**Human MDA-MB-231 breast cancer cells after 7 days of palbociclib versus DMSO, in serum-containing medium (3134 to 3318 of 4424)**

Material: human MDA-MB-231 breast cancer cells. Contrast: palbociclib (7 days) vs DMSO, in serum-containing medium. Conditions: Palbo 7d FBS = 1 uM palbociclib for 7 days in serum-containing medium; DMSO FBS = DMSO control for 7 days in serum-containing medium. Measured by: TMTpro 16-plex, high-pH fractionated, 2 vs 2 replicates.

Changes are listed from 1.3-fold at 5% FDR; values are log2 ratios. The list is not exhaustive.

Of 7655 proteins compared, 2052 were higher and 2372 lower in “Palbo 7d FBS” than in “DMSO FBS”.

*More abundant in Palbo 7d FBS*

| gene name | protein id | log2 fold change | replicates agreeing | q |
| --- | --- | --- | --- | --- |
| COPG1 | Q9Y678 | +0.5 | 2/2 | 4e-05 |
| AIDA | Q96BJ3 | +0.5 | 2/2 | 4e-05 |
| NAT1 | P18440 | +0.5 | 2/2 | 5e-05 |
| NDUFB5 | O43674 | +0.5 | 2/2 | 4e-05 |
| AP3B1 | O00203 | +0.5 | 2/2 | 6e-05 |
| MYL12B | O14950 | +0.5 | 2/2 | 4e-05 |
| XYLT2 | Q9H1B5 | +0.5 | 2/2 | 0.001 |
| RTCA | O00442 | +0.5 | 2/2 | 4e-05 |
| EFR3A | Q14156 | +0.5 | 2/2 | 6e-05 |
| TXNRD3 | Q86VQ6 | +0.5 | 2/2 | 0.002 |
| Q6ZSR9 | Q6ZSR9 | +0.5 | 2/2 | 4e-05 |
| EXD2 | Q9NVH0 | +0.5 | 2/2 | 0.0002 |
| BICC1 | Q9H694 | +0.5 | 2/2 | 0.005 |
| VPS29 | Q9UBQ0 | +0.5 | 2/2 | 6e-05 |
| GSTO1 | P78417 | +0.5 | 2/2 | 0.0001 |
| PDXK | O00764 | +0.5 | 2/2 | 4e-05 |
| CLPTM1L | Q96KA5 | +0.5 | 2/2 | 0.0005 |
| LGMN | Q99538 | +0.5 | 2/2 | 0.0002 |
| AP3D1 | O14617 | +0.5 | 2/2 | 4e-05 |
| ACOT7 | O00154 | +0.5 | 2/2 | 4e-05 |
| SACM1L | Q9NTJ5 | +0.5 | 2/2 | 4e-05 |
| MT-ND1 | P03886 | +0.5 | 2/2 | 8e-05 |
| ATP6V1B2 | P21281 | +0.5 | 2/2 | 4e-05 |
| UNC13D | Q70J99 | +0.5 | 2/2 | 4e-05 |
| EMP3 | P54852 | +0.5 | 2/2 | 0.0001 |
| AGTPBP1 | Q9UPW5 | +0.5 | 2/2 | 6e-05 |
| SDR39U1 | Q9NRG7 | +0.5 | 2/2 | 0.04 |
| RAB1A | P62820 | +0.5 | 2/2 | 6e-05 |
| NUMBL | Q9Y6R0 | +0.5 | 2/2 | 0.0001 |
| CCDC22 | O60826 | +0.5 | 2/2 | 4e-05 |
| PDXDC1 | Q6P996 | +0.5 | 2/2 | 4e-05 |
| PDE10A | Q9Y233 | +0.5 | 2/2 | 0.0003 |
| KYAT3 | Q6YP21 | +0.5 | 2/2 | 4e-05 |
| PRKAG2 | Q9UGJ0 | +0.5 | 2/2 | 7e-05 |
| NEK8 | Q86SG6 | +0.5 | 2/2 | 0.02 |
| PPP1R3D | O95685 | +0.5 | 2/2 | 7e-05 |
| GOLGA2 | Q08379 | +0.5 | 2/2 | 4e-05 |
| ELMO2 | Q96JJ3 | +0.5 | 2/2 | 4e-05 |
| DLG1 | Q12959 | +0.5 | 2/2 | 4e-05 |
| CRYL1 | Q9Y2S2 | +0.5 | 2/2 | 0.003 |
| TMEM208 | Q9BTX3 | +0.5 | 2/2 | 0.0003 |
| SLC25A46 | Q96AG3 | +0.5 | 2/2 | 0.0001 |
| OSBP | P22059 | +0.5 | 2/2 | 4e-05 |
| PREP | P48147 | +0.5 | 2/2 | 8e-05 |
| RAB11B | Q15907 | +0.5 | 2/2 | 8e-05 |
| RPN1 | P04843 | +0.5 | 2/2 | 4e-05 |
| ADIRF | Q15847 | +0.5 | 2/2 | 0.0003 |
| MPP2 | Q14168 | +0.5 | 2/2 | 0.0003 |
| CBR4 | Q8N4T8 | +0.5 | 2/2 | 0.0002 |
| MAPK9 | P45984 | +0.5 | 2/2 | 4e-05 |
| CAVIN1 | Q6NZI2 | +0.5 | 2/2 | 7e-05 |
| HSP90B1 | P14625 | +0.5 | 2/2 | 0.0002 |
| AFG1L | Q8WV93 | +0.5 | 2/2 | 5e-05 |
| IMPACT | Q9P2X3 | +0.5 | 2/2 | 0.0004 |
| SNX18 | Q96RF0 | +0.5 | 2/2 | 0.0001 |
| SURF4 | O15260 | +0.5 | 2/2 | 5e-05 |
| PLEKHM1 | Q9Y4G2 | +0.5 | 2/2 | 0.001 |
| SMAD3 | P84022 | +0.5 | 2/2 | 0.0001 |
| DIPK1A | Q5T7M9 | +0.5 | 2/2 | 0.0004 |
| RABGAP1L | Q5R372 | +0.5 | 2/2 | 5e-05 |
| VMP1 | Q96GC9 | +0.5 | 2/2 | 0.002 |
| C1GALT1 | Q9NS00 | +0.5 | 2/2 | 6e-05 |
| DDOST | P39656 | +0.5 | 2/2 | 5e-05 |
| GALNT7 | Q86SF2 | +0.5 | 2/2 | 5e-05 |
| NAGK | Q9UJ70 | +0.5 | 2/2 | 5e-05 |
| SGSH | P51688 | +0.5 | 2/2 | 5e-05 |
| SEC13 | P55735 | +0.5 | 2/2 | 5e-05 |
| SPTBN1 | Q01082 | +0.5 | 2/2 | 0.0001 |
| PITRM1 | Q5JRX3 | +0.5 | 2/2 | 6e-05 |
| WWC1 | Q8IX03 | +0.5 | 2/2 | 0.0002 |
| PDE5A | O76074 | +0.5 | 2/2 | 0.005 |
| NAPEPLD | Q6IQ20 | +0.5 | 2/2 | 0.0004 |
| ACO2 | Q99798 | +0.5 | 2/2 | 0.0001 |
| PEBP1 | P30086 | +0.5 | 2/2 | 5e-05 |
| UGGT2 | Q9NYU1 | +0.5 | 2/2 | 5e-05 |
| FAHD1 | Q6P587 | +0.5 | 2/2 | 5e-05 |
| NDUFB11 | Q9NX14 | +0.5 | 2/2 | 8e-05 |
| ALDH1L1 | O75891 | +0.5 | 2/2 | 0.0006 |
| AGK | Q53H12 | +0.5 | 2/2 | 5e-05 |
| RAB30 | Q15771 | +0.5 | 2/2 | 5e-05 |
| NDUFA2 | O43678 | +0.5 | 2/2 | 5e-05 |
| PIK3R3 | Q92569 | +0.5 | 2/2 | 0.01 |
| PRKCZ | Q05513 | +0.5 | 2/2 | 0.01 |
| TMEM192 | Q8IY95 | +0.5 | 2/2 | 0.0001 |
| ARHGAP23 | Q9P227 | +0.5 | 2/2 | 0.0002 |
| SLC30A1 | Q9Y6M5 | +0.5 | 2/2 | 0.0002 |
| GOLT1B | Q9Y3E0 | +0.5 | 2/2 | 0.0001 |
| SIRT5 | Q9NXA8 | +0.5 | 2/2 | 0.001 |
| RAB5A | P20339 | +0.5 | 2/2 | 5e-05 |
| RBFA | Q8N0V3 | +0.5 | 2/2 | 0.002 |
| CHST15 | Q7LFX5 | +0.5 | 2/2 | 0.004 |
| TGOLN2 | O43493 | +0.5 | 2/2 | 5e-05 |
| FUCA1 | P04066 | +0.5 | 2/2 | 8e-05 |

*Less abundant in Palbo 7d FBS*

| gene | accession | log2 fold change | replicates agreeing | q |
| --- | --- | --- | --- | --- |
| CNOT2 | Q9NZN8 | -0.7 | 2/2 | 1e-05 |
| UBE2I | P63279 | -0.7 | 2/2 | 0.0004 |
| TFDP1 | Q14186 | -0.7 | 2/2 | 0.0001 |
| ZMYM3 | Q14202 | -0.7 | 2/2 | 1e-05 |
| RPS24 | P62847 | -0.7 | 2/2 | 1e-05 |
| SRRM1 | Q8IYB3 | -0.7 | 2/2 | 1e-05 |
| ORC1 | Q13415 | -0.6 | 2/2 | 2e-05 |
| SARNP | P82979 | -0.6 | 2/2 | 2e-05 |
| KDM2B | Q8NHM5 | -0.6 | 2/2 | 0.0001 |
| SNRPG | P62308 | -0.6 | 2/2 | 1e-05 |
| MED10 | Q9BTT4 | -0.6 | 2/2 | 3e-05 |
| RBM4 | Q9BWF3 | -0.6 | 2/2 | 2e-05 |
| CTPS1 | P17812 | -0.6 | 2/2 | 1e-05 |
| CCDC106 | Q9BWC9 | -0.6 | 2/2 | 0.001 |
| WIPF1 | O43516 | -0.6 | 2/2 | 2e-05 |
| CDYL | Q9Y232 | -0.6 | 2/2 | 1e-05 |
| GMFG | O60234 | -0.6 | 2/2 | 0.0001 |
| SNRPD3 | P62318 | -0.6 | 2/2 | 1e-05 |
| RANGAP1 | P46060 | -0.6 | 2/2 | 5e-05 |
| UPF3B | Q9BZI7 | -0.6 | 2/2 | 0.0005 |
| THRAP3 | Q9Y2W1 | -0.6 | 2/2 | 4e-05 |
| BCORL1 | Q5H9F3 | -0.6 | 2/2 | 0.0002 |
| PTCD1 | O75127 | -0.6 | 2/2 | 8e-05 |
| USF1 | P22415 | -0.6 | 2/2 | 2e-05 |
| YRDC | Q86U90 | -0.6 | 2/2 | 1e-05 |
| MRM3 | Q9HC36 | -0.6 | 2/2 | 2e-05 |
| RFX1 | P22670 | -0.6 | 2/2 | 1e-05 |
| NFIB | O00712 | -0.6 | 2/2 | 0.04 |
| FBXL3 | Q9UKT7 | -0.6 | 2/2 | 0.0006 |
| RXRB | P28702 | -0.6 | 2/2 | 3e-05 |
| DIS3L | Q8TF46 | -0.6 | 2/2 | 3e-05 |
| KLF12 | Q9Y4X4 | -0.6 | 2/2 | 0.001 |
| RPL8 | P62917 | -0.6 | 2/2 | 1e-05 |
| CENPI | Q92674 | -0.6 | 2/2 | 0.0001 |
| KBTBD6 | Q86V97 | -0.6 | 2/2 | 0.0005 |
| POLR3B | Q9NW08 | -0.6 | 2/2 | 1e-05 |
| GTF2E1 | P29083 | -0.6 | 2/2 | 3e-05 |
| LCMT2 | O60294 | -0.6 | 2/2 | 0.0004 |
| ZNF217 | O75362 | -0.6 | 2/2 | 1e-05 |
| PCBP1 | Q15365 | -0.6 | 2/2 | 2e-05 |
| APEX1 | P27695 | -0.6 | 2/2 | 1e-05 |
| MLH1 | P40692 | -0.6 | 2/2 | 1e-05 |
| RBFOX2 | O43251 | -0.6 | 2/2 | 1e-05 |
| MAP7D3 | Q8IWC1 | -0.6 | 2/2 | 0.0001 |
| EP400 | Q96L91 | -0.6 | 2/2 | 1e-05 |
| MAEA | Q7L5Y9 | -0.6 | 2/2 | 1e-05 |
| WAC | Q9BTA9 | -0.6 | 2/2 | 2e-05 |
| SMARCD2 | Q92925 | -0.6 | 2/2 | 2e-05 |
| RPL32 | P62910 | -0.6 | 2/2 | 9e-05 |
| ZNF462 | Q96JM2 | -0.6 | 2/2 | 1e-05 |
| ATXN2L | Q8WWM7 | -0.6 | 2/2 | 1e-05 |
| CENPT | Q96BT3 | -0.6 | 2/2 | 0.0002 |
| RPL13A | P40429 | -0.6 | 2/2 | 1e-05 |
| TOPORS | Q9NS56 | -0.6 | 2/2 | 5e-05 |
| RPAP2 | Q8IXW5 | -0.6 | 2/2 | 7e-05 |
| TLK2 | Q86UE8 | -0.6 | 2/2 | 2e-05 |
| IWS1 | Q96ST2 | -0.6 | 2/2 | 2e-05 |
| ERF | P50548 | -0.6 | 2/2 | 2e-05 |
| POLDIP3 | Q9BY77 | -0.6 | 2/2 | 1e-05 |
| POMK | Q9H5K3 | -0.6 | 2/2 | 0.0001 |
| ANP32D | O95626 | -0.6 | 2/2 | 0.004 |
| USP7 | Q93009 | -0.6 | 2/2 | 2e-05 |
| RPLP1 | P05386 | -0.6 | 2/2 | 3e-05 |
| CHD7 | Q9P2D1 | -0.6 | 2/2 | 0.0009 |
| ERI1 | Q8IV48 | -0.6 | 2/2 | 1e-05 |
| NSUN2 | Q08J23 | -0.6 | 2/2 | 2e-05 |
| BANP | Q8N9N5 | -0.6 | 2/2 | 0.0002 |
| TRUB2 | O95900 | -0.6 | 2/2 | 5e-05 |
| IPO4 | Q8TEX9 | -0.6 | 2/2 | 1e-05 |
| MED20 | Q9H944 | -0.6 | 2/2 | 3e-05 |
| CHFR | Q96EP1 | -0.6 | 2/2 | 7e-05 |
| ADAT1 | Q9BUB4 | -0.6 | 2/2 | 4e-05 |
| RPL23 | P62829 | -0.6 | 2/2 | 3e-05 |
| SRSF9 | Q13242 | -0.6 | 2/2 | 1e-05 |
| BTAF1 | O14981 | -0.6 | 2/2 | 1e-05 |
| CLP1 | Q92989 | -0.6 | 2/2 | 2e-05 |
| BPTF | Q12830 | -0.6 | 2/2 | 1e-05 |
| LARP7 | Q4G0J3 | -0.6 | 2/2 | 2e-05 |
| ZNF507 | Q8TCN5 | -0.6 | 2/2 | 8e-05 |
| LRRC42 | Q9Y546 | -0.6 | 2/2 | 2e-05 |
| SOWAHC | Q53LP3 | -0.6 | 2/2 | 0.0001 |
| ACBD7 | Q8N6N7 | -0.6 | 2/2 | 3e-05 |
| ORC5 | O43913 | -0.6 | 2/2 | 4e-05 |
| MIX23 | Q4VC31 | -0.6 | 2/2 | 7e-05 |
| E2F4 | Q16254 | -0.6 | 2/2 | 0.0001 |
| SPOP | O43791 | -0.6 | 2/2 | 0.0006 |
| TMA7 | Q9Y2S6 | -0.6 | 2/2 | 0.0007 |
| MBD2 | Q9UBB5 | -0.6 | 2/2 | 0.0002 |
| CWC25 | Q9NXE8 | -0.6 | 2/2 | 8e-05 |
| PCGF5 | Q86SE9 | -0.6 | 2/2 | 0.0002 |
| RBM15B | Q8NDT2 | -0.6 | 2/2 | 0.0003 |
| ANP32A | P39687 | -0.6 | 2/2 | 1e-05 |